== IPO4 – Uncharacterized protein in Gallus gallus ==

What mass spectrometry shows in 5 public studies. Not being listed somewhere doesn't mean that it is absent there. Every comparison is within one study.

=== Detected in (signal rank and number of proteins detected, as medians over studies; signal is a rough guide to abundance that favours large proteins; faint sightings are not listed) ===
  chondrogenic micromass culture — #2200 of 5900 (1 study)
  midbrain — #3100 of 5800 (1 study)
  brain — #3600 of 6300 (1 study)
  liver — #3500 of 5300 (1 study)
  DT40 cells — #3900 of 6100 (1 study)

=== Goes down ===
  day 15 vs day 1 of chondrogenic culture — chondrogenic micromass cultures from chicken embryonic limb bud chondroprogenitor cells — quantified only in Day 1 (n=3)
  day 6 vs day 1 of chondrogenic culture — chondrogenic micromass cultures from chicken embryonic limb bud chondroprogenitor cells — quantified only in Day 1 (n=3)